# SF3B1 (Splicing factor 3b subunit 1) in Bos taurus [F1MX61]

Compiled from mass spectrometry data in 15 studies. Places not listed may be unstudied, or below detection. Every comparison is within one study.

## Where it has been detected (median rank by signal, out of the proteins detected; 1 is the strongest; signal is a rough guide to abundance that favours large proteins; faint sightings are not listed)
cumulus cells: #140 of 2100 (1 study)
MDBK cells: #280 of 3100 (1 study)
MDBK cells (Bos taurus with Caprine alphaherpesvirus 1): #310 of 3100 (1 study)
rumen epithelium: #320 of 3000 (1 study)
peripheral blood lymphocytes: #340 of 1900 (1 study)
anterior pituitary: #510 of 3800 (1 study)
arcuate nucleus: #740 of 4300 (1 study)
blastocyst: #570 of 2200 (2 studies, 390 to 760)
kidney: #1000 of 5200 (1 study)
granulosa cells: #920 of 4100 (1 study)
testis: #1100 of 4400 (1 study)
endometrial epithelial cells: #830 of 1700 (1 study)
myoblasts: #1400 of 4800 (1 study)
submandibular gland: #1700 of 3100 (1 study)

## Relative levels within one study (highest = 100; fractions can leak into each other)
blastocyst 100, 4-6 cell embryo 24, 8-12 cell embryo 10

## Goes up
blastocyst vs 8-12 cell stage [pools of 4 in vivo-developed embryos from Holstein donor cows]: 11× (n=4)